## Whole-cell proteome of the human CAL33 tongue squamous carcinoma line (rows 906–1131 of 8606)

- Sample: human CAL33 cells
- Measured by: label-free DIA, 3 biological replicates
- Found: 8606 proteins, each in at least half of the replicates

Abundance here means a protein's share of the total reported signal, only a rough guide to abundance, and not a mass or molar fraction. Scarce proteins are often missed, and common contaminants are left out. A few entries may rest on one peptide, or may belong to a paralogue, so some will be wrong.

| gene name | description | share (%) | seen in |
| --- | --- | --- | --- |
| VPS11 | Vacuolar protein sorting-associated protein 11 homolog | 0.019 | 3/3 |
| EEA1 | Early endosome antigen 1 | 0.019 | 3/3 |
| PTGES | Prostaglandin E synthase | 0.019 | 3/3 |
| RAD23A | UV excision repair protein RAD23 homolog A | 0.019 | 3/3 |
| VPS26A | Vacuolar protein sorting-associated protein 26A | 0.019 | 3/3 |
| UBA2 | SUMO-activating enzyme subunit 2 | 0.019 | 3/3 |
| ACSL3 | Fatty acid CoA ligase Acsl3 | 0.019 | 3/3 |
| LETM1 | Mitochondrial proton/calcium exchanger protein | 0.019 | 3/3 |
| PSMD6 | 26S proteasome non-ATPase regulatory subunit 6 | 0.019 | 3/3 |
| PGAM5 | Serine/threonine-protein phosphatase PGAM5, mitochondrial | 0.019 | 3/3 |
| AARS1 | Alanine--tRNA ligase, cytoplasmic | 0.019 | 3/3 |
| SRI | Sorcin | 0.019 | 3/3 |
| PITPNB | Phosphatidylinositol transfer protein beta isoform | 0.019 | 3/3 |
| METAP2 | Methionine aminopeptidase 2 | 0.019 | 3/3 |
| DYNC1LI2 | Cytoplasmic dynein 1 light intermediate chain 2 | 0.019 | 3/3 |
| ARFGEF1 | Brefeldin A-inhibited guanine nucleotide-exchange protein 1 | 0.019 | 3/3 |
| DNAJA2 | DnaJ homolog subfamily A member 2 | 0.019 | 3/3 |
| FKBP3 | Peptidyl-prolyl cis-trans isomerase FKBP3 | 0.019 | 3/3 |
| DPP9 | Dipeptidyl peptidase 9 | 0.019 | 3/3 |
| RBM8A | RNA-binding protein 8A | 0.019 | 3/3 |
| ZYX | Zyxin | 0.019 | 3/3 |
| SGTA | Small glutamine-rich tetratricopeptide repeat-containing protein alpha | 0.018 | 3/3 |
| SNX3 | Sorting nexin-3 | 0.018 | 3/3 |
| BCL2L2 | Bcl-2-like protein 2 | 0.018 | 3/3 |
| RPA3 | Replication protein A 14 kDa subunit | 0.018 | 3/3 |
| SEPTIN8 | Septin-8 | 0.018 | 3/3 |
| SMC2 | Structural maintenance of chromosomes protein 2 | 0.018 | 3/3 |
| TMEM43 | Transmembrane protein 43 | 0.018 | 3/3 |
| NAPA | Alpha-soluble NSF attachment protein | 0.018 | 3/3 |
| UBE2V2 | Ubiquitin-conjugating enzyme E2 variant 2 | 0.018 | 3/3 |
| GRHPR | Glyoxylate reductase/hydroxypyruvate reductase | 0.018 | 3/3 |
| SNRNP200 | U5 small nuclear ribonucleoprotein 200 kDa helicase | 0.018 | 3/3 |
| COMT | Catechol O-methyltransferase | 0.018 | 3/3 |
| PSIP1 | PC4 and SFRS1-interacting protein | 0.018 | 3/3 |
| DNAAF5 | Dynein axonemal assembly factor 5 | 0.018 | 3/3 |
| METAP1 | Methionine aminopeptidase 1 | 0.018 | 3/3 |
| ZNF219 | Zinc finger protein 219 | 0.018 | 2/3 |
| PSMD8 | 26S proteasome non-ATPase regulatory subunit 8 | 0.018 | 3/3 |
| FXR1 | RNA-binding protein FXR1 | 0.018 | 3/3 |
| NPC2 | NPC intracellular cholesterol transporter 2 | 0.018 | 3/3 |
| EIF3M | Eukaryotic translation initiation factor 3 subunit M | 0.018 | 3/3 |
| BAG6 | Large proline-rich protein BAG6 | 0.018 | 3/3 |
| IFIT1 | Antiviral innate immune response effector IFIT1 | 0.018 | 3/3 |
| NRDC | Nardilysin | 0.018 | 3/3 |
| LSM14B | Protein LSM14 homolog B | 0.018 | 3/3 |
| LIN7C | Protein lin-7 homolog C | 0.018 | 3/3 |
| VPS4B | Vacuolar protein sorting-associated protein 4B | 0.018 | 3/3 |
| PSMC3 | 26S proteasome regulatory subunit 6A | 0.018 | 3/3 |
| BID | BH3-interacting domain death agonist | 0.018 | 3/3 |
| SEPTIN2 | Septin-2 | 0.018 | 3/3 |
| SPCS3 | Signal peptidase complex subunit 3 | 0.018 | 3/3 |
| ABCF1 | ATP-binding cassette sub-family F member 1 | 0.018 | 3/3 |
| COPB1 | Coatomer subunit beta | 0.018 | 3/3 |
| TARDBP | TAR DNA-binding protein 43 | 0.018 | 3/3 |
| USP14 | Ubiquitin carboxyl-terminal hydrolase 14 | 0.018 | 3/3 |
| VPS29 | Vacuolar protein sorting-associated protein 29 | 0.018 | 3/3 |
| HK1 | Hexokinase-1 | 0.018 | 3/3 |
| ATP1B1 | Sodium/potassium-transporting ATPase subunit beta-1 | 0.018 | 3/3 |
| UBE4B | Ubiquitin conjugation factor E4 B | 0.018 | 3/3 |
| MTA2 | Metastasis-associated protein MTA2 | 0.018 | 3/3 |
| ALCAM | CD166 antigen | 0.018 | 3/3 |
| NAA15 | N-alpha-acetyltransferase 15, NatA auxiliary subunit | 0.018 | 3/3 |
| ACTL6A | Actin-like protein 6A | 0.018 | 3/3 |
| TXNRD1 | Thioredoxin reductase 1, cytoplasmic | 0.018 | 3/3 |
| TOMM22 | Mitochondrial import receptor subunit TOM22 homolog | 0.018 | 3/3 |
| MRPL20 | Large ribosomal subunit protein bL20m | 0.018 | 3/3 |
| SEPTIN9 | Septin-9 | 0.018 | 3/3 |
| EPRS1 | Bifunctional glutamate/proline--tRNA ligase | 0.018 | 3/3 |
| PSMD1 | 26S proteasome non-ATPase regulatory subunit 1 | 0.018 | 3/3 |
| CRKL | Crk-like protein | 0.018 | 3/3 |
| ATP5PD | ATP synthase peripheral stalk subunit d, mitochondrial | 0.018 | 3/3 |
| AP2B1 | AP-2 complex subunit beta | 0.018 | 3/3 |
| NPM3 | Nucleoplasmin-3 | 0.018 | 3/3 |
| SSBP1 | Single-stranded DNA-binding protein, mitochondrial | 0.018 | 3/3 |
| VDAC3 | Non-selective voltage-gated ion channel VDAC3 | 0.018 | 3/3 |
| KARS1 | Lysine--tRNA ligase | 0.017 | 3/3 |
| PPP1R21 | Protein phosphatase 1 regulatory subunit 21 | 0.017 | 3/3 |
| PPA2 | Inorganic pyrophosphatase 2, mitochondrial | 0.017 | 3/3 |
| ERO1A | ERO1-like protein alpha | 0.017 | 3/3 |
| TIAL1 | Nucleolysin TIAR | 0.017 | 3/3 |
| MCM7 | DNA replication licensing factor MCM7 | 0.017 | 3/3 |
| LAP3 | Cytosol aminopeptidase | 0.017 | 3/3 |
| STUB1 | E3 ubiquitin-protein ligase CHIP | 0.017 | 3/3 |
| SEC23B | Protein transport protein Sec23B | 0.017 | 3/3 |
| IDH3A | Isocitrate dehydrogenase [NAD] subunit alpha, mitochondrial | 0.017 | 3/3 |
| AGPS | Alkyldihydroxyacetonephosphate synthase, peroxisomal | 0.017 | 3/3 |
| SRRT | Serrate RNA effector molecule homolog | 0.017 | 3/3 |
| DCPS | m7GpppX diphosphatase | 0.017 | 3/3 |
| CARS1 | Cysteine--tRNA ligase, cytoplasmic | 0.017 | 3/3 |
| HIBADH | 3-hydroxyisobutyrate dehydrogenase, mitochondrial | 0.017 | 3/3 |
| FAM3C | Protein FAM3C | 0.017 | 3/3 |
| ATAD3A | ATPase family AAA domain-containing protein 3A | 0.017 | 3/3 |
| MTDH | Protein LYRIC | 0.017 | 3/3 |
| OGFR | Opioid growth factor receptor | 0.017 | 3/3 |
| CAVIN1 | Caveolae-associated protein 1 | 0.017 | 3/3 |
| GPRC5A | Retinoic acid-induced protein 3 | 0.017 | 3/3 |
| PGRMC2 | Membrane-associated progesterone receptor component 2 | 0.017 | 3/3 |
| IL1RN | Interleukin-1 receptor antagonist protein | 0.017 | 3/3 |
| ATP5PB | ATP synthase peripheral stalk subunit b, mitochondrial | 0.017 | 3/3 |
| HMGN2 | Non-histone chromosomal protein HMG-17 | 0.017 | 3/3 |
| FASTKD5 | FAST kinase domain-containing protein 5, mitochondrial | 0.017 | 3/3 |
| DDX19A | ATP-dependent RNA helicase DDX19A | 0.017 | 3/3 |
| MAN2C1 | Alpha-mannosidase 2C1 | 0.017 | 3/3 |
| DDX42 | ATP-dependent RNA helicase DDX42 | 0.017 | 3/3 |
| TOR4A | Torsin-4A | 0.017 | 3/3 |
| HPS3 | BLOC-2 complex member HPS3 | 0.017 | 3/3 |
| CLINT1 | Clathrin interactor 1 | 0.017 | 3/3 |
| CSNK2A1 | Casein kinase II subunit alpha | 0.017 | 3/3 |
| TBCB | Tubulin-folding cofactor B | 0.017 | 3/3 |
| PMPCB | Mitochondrial-processing peptidase subunit beta | 0.017 | 3/3 |
| HSPA4L | Heat shock 70 kDa protein 4L | 0.017 | 3/3 |
| STRN4 | Striatin-4 | 0.017 | 3/3 |
| RRM2 | Ribonucleoside-diphosphate reductase subunit M2 | 0.016 | 3/3 |
| DPM1 | Dolichol-phosphate mannosyltransferase subunit 1 | 0.016 | 3/3 |
| DOHH | Deoxyhypusine hydroxylase | 0.016 | 3/3 |
| FAM162A | Protein FAM162A | 0.016 | 3/3 |
| H1-5 | Histone H1.5 | 0.016 | 2/3 |
| PI4KA | Phosphatidylinositol 4-kinase alpha | 0.016 | 3/3 |
| NELFA | Negative elongation factor A | 0.016 | 3/3 |
| MCM6 | DNA replication licensing factor MCM6 | 0.016 | 3/3 |
| ARPP19 | cAMP-regulated phosphoprotein 19 | 0.016 | 3/3 |
| MCM5 | DNA replication licensing factor MCM5 | 0.016 | 3/3 |
| UBXN1 | UBX domain-containing protein 1 | 0.016 | 3/3 |
| EIF5B | Eukaryotic translation initiation factor 5B | 0.016 | 3/3 |
| PSMB3 | Proteasome subunit beta type-3 | 0.016 | 3/3 |
| HARS2 | Histidine--tRNA ligase, mitochondrial | 0.016 | 3/3 |
| GRPEL1 | GrpE protein homolog 1, mitochondrial | 0.016 | 3/3 |
| ASPH | Aspartyl/asparaginyl beta-hydroxylase | 0.016 | 3/3 |
| UVRAG | UV radiation resistance-associated gene protein | 0.016 | 3/3 |
| DDX18 | ATP-dependent RNA helicase DDX18 | 0.016 | 3/3 |
| LUC7L2 | Putative RNA-binding protein Luc7-like 2 | 0.016 | 3/3 |
| PRMT5 | Protein arginine N-methyltransferase 5 | 0.016 | 3/3 |
| BRIX1 | Ribosome biogenesis protein BRX1 homolog | 0.016 | 3/3 |
| PEF1 | Peflin | 0.016 | 3/3 |
| UFD1 | Ubiquitin recognition factor in ER-associated degradation protein 1 | 0.016 | 3/3 |
| DCTN2 | Dynactin subunit 2 | 0.016 | 3/3 |
| BBS1 | BBSome complex member BBS1 | 0.016 | 3/3 |
| SRP68 | Signal recognition particle subunit SRP68 | 0.016 | 3/3 |
| SRP54 | Signal recognition particle subunit SRP54 | 0.016 | 3/3 |
| VPS35 | Vacuolar protein sorting-associated protein 35 | 0.016 | 3/3 |
| U2SURP | U2 snRNP-associated SURP motif-containing protein | 0.016 | 3/3 |
| NOP56 | Nucleolar protein 56 | 0.016 | 3/3 |
| CCT6B | T-complex protein 1 subunit zeta-2 | 0.016 | 3/3 |
| COX7A2 | Cytochrome c oxidase subunit 7A2, mitochondrial | 0.016 | 3/3 |
| LSM6 | U6 snRNA-associated Sm-like protein LSm6 | 0.016 | 3/3 |
| MRPS34 | Small ribosomal subunit protein mS34 | 0.016 | 3/3 |
| TES | Testin | 0.016 | 3/3 |
| PTPN1 | Tyrosine-protein phosphatase non-receptor type 1 | 0.016 | 3/3 |
| CNIH4 | Protein cornichon homolog 4 | 0.016 | 3/3 |
| FAM120A | Constitutive coactivator of PPAR-gamma-like protein 1 | 0.016 | 3/3 |
| A0A1W2PNV4 | Actin-related protein 2/3 complex subunit 1A | 0.016 | 3/3 |
| TECR | Very-long-chain enoyl-CoA reductase | 0.016 | 3/3 |
| HMGN1 | Non-histone chromosomal protein HMG-14 | 0.016 | 3/3 |
| ARPC5 | Actin-related protein 2/3 complex subunit 5 | 0.016 | 3/3 |
| OSBP | Oxysterol-binding protein 1 | 0.016 | 3/3 |
| MTCL2 | Microtubule cross-linking factor 2 | 0.016 | 3/3 |
| ACO1 | Cytoplasmic aconitate hydratase | 0.016 | 3/3 |
| ACOT7 | Cytosolic acyl coenzyme A thioester hydrolase | 0.016 | 3/3 |
| RALB | Ras-related protein Ral-B | 0.016 | 3/3 |
| TMED9 | Transmembrane emp24 domain-containing protein 9 | 0.016 | 3/3 |
| DNAJB11 | DnaJ homolog subfamily B member 11 | 0.016 | 3/3 |
| DPY30 | Protein dpy-30 homolog | 0.016 | 3/3 |
| PES1 | Pescadillo homolog | 0.015 | 3/3 |
| LIMA1 | LIM domain and actin-binding protein 1 | 0.015 | 3/3 |
| DSC2 | Desmocollin-2 | 0.015 | 3/3 |
| COX6C | Cytochrome c oxidase subunit 6C | 0.015 | 3/3 |
| ERP44 | Endoplasmic reticulum resident protein 44 | 0.015 | 3/3 |
| ANXA4 | Annexin A4 | 0.015 | 3/3 |
| MTHFD2 | Bifunctional methylenetetrahydrofolate dehydrogenase/cyclohydrolase, mitochondrial | 0.015 | 3/3 |
| EPHX1 | Epoxide hydrolase 1 | 0.015 | 3/3 |
| NUP50 | Nuclear pore complex protein Nup50 | 0.015 | 3/3 |
| TMEM132A | Transmembrane protein 132A | 0.015 | 3/3 |
| SNRPC | U1 small nuclear ribonucleoprotein C | 0.015 | 3/3 |
| NCBP1 | Nuclear cap-binding protein subunit 1 | 0.015 | 3/3 |
| MRPL58 | Large ribosomal subunit protein mL62 | 0.015 | 3/3 |
| HARS1 | Histidine--tRNA ligase, cytoplasmic | 0.015 | 3/3 |
| CPOX | Oxygen-dependent coproporphyrinogen-III oxidase, mitochondrial | 0.015 | 3/3 |
| PFKM | ATP-dependent 6-phosphofructokinase, muscle type | 0.015 | 3/3 |
| RBM4 | RNA-binding protein 4 | 0.015 | 3/3 |
| DDX47 | Probable ATP-dependent RNA helicase DDX47 | 0.015 | 3/3 |
| PSPH | Phosphoserine phosphatase | 0.015 | 3/3 |
| ANP32E | Acidic leucine-rich nuclear phosphoprotein 32 family member E | 0.015 | 3/3 |
| FHL2 | Four and a half LIM domains protein 2 | 0.015 | 3/3 |
| LSM7 | U6 snRNA-associated Sm-like protein LSm7 | 0.015 | 3/3 |
| NOMO3/NOMO2 | BOS complex subunit NOMO3 | 0.015 | 3/3 |
| MOB4 | MOB-like protein phocein | 0.015 | 3/3 |
| CIAPIN1 | Anamorsin | 0.015 | 3/3 |
| EIF4G2 | Eukaryotic translation initiation factor 4 gamma 2 | 0.015 | 3/3 |
| CMYA5 | Cardiomyopathy-associated protein 5 | 0.015 | 3/3 |
| NUTF2 | Nuclear transport factor 2 | 0.015 | 3/3 |
| AP1B1 | AP-1 complex subunit beta-1 | 0.015 | 3/3 |
| ENSA | Alpha-endosulfine | 0.015 | 3/3 |
| SNAP23 | Synaptosomal-associated protein 23 | 0.015 | 3/3 |
| SUGT1 | Protein SGT1 homolog | 0.015 | 3/3 |
| VBP1 | Prefoldin subunit 3 | 0.015 | 3/3 |
| DYNC1I2 | Cytoplasmic dynein 1 intermediate chain 2 | 0.015 | 3/3 |
| SYNE2 | Nesprin-2 | 0.015 | 3/3 |
| HYPK | Huntingtin-interacting protein K | 0.015 | 3/3 |
| RFC2 | Replication factor C subunit 2 | 0.015 | 3/3 |
| ESYT1 | Extended synaptotagmin-1 | 0.015 | 3/3 |
| SAE1 | SUMO-activating enzyme subunit 1 | 0.015 | 3/3 |
| PIN1 | Peptidyl-prolyl cis-trans isomerase NIMA-interacting 1 | 0.015 | 3/3 |
| UMPS | Uridine 5'-monophosphate synthase | 0.015 | 3/3 |
| PUF60 | Poly(U)-binding-splicing factor PUF60 | 0.015 | 3/3 |
| TRIM25 | E3 ubiquitin/ISG15 ligase TRIM25 | 0.015 | 3/3 |
| DYNLRB1 | Dynein light chain roadblock-type 1 | 0.015 | 3/3 |
| CSNK1A1 | Casein kinase I isoform alpha | 0.015 | 3/3 |
| HNRNPUL1 | Heterogeneous nuclear ribonucleoprotein U-like protein 1 | 0.015 | 3/3 |
| CHCHD3 | MICOS complex subunit MIC19 | 0.015 | 3/3 |
| BCCIP | BRCA2 and CDKN1A-interacting protein | 0.015 | 3/3 |
| NDUFS1 | NADH-ubiquinone oxidoreductase 75 kDa subunit, mitochondrial | 0.015 | 3/3 |
| MKI67 | Proliferation marker protein Ki-67 | 0.015 | 3/3 |
| URM1 | Ubiquitin-related modifier 1 | 0.015 | 3/3 |
| LDAF1 | Lipid droplet assembly factor 1 | 0.015 | 3/3 |
| RRS1 | Ribosome biogenesis regulatory protein homolog | 0.015 | 3/3 |
| SPCS1 | Microsomal signal peptidase 12 kDa subunit | 0.015 | 3/3 |
| TPD52 | Tumor protein D52 | 0.015 | 3/3 |
| MYO1C | Unconventional myosin-Ic | 0.015 | 3/3 |
| MAT2B | Methionine adenosyltransferase 2 subunit beta | 0.015 | 3/3 |
| CACYBP | Calcyclin-binding protein | 0.015 | 3/3 |
| MTHFD1L | Monofunctional C1-tetrahydrofolate synthase, mitochondrial | 0.015 | 3/3 |
| ATP6V1A | V-type proton ATPase catalytic subunit A | 0.015 | 3/3 |
| MAP7D1 | MAP7 domain-containing protein 1 | 0.015 | 3/3 |
| PAFAH1B1 | Platelet-activating factor acetylhydrolase IB subunit beta | 0.015 | 3/3 |
| MAVS | Mitochondrial antiviral-signaling protein | 0.015 | 3/3 |
| SMARCA5 | SWI/SNF-related matrix-associated actin-dependent regulator of chromatin subfamily A member 5 | 0.014 | 3/3 |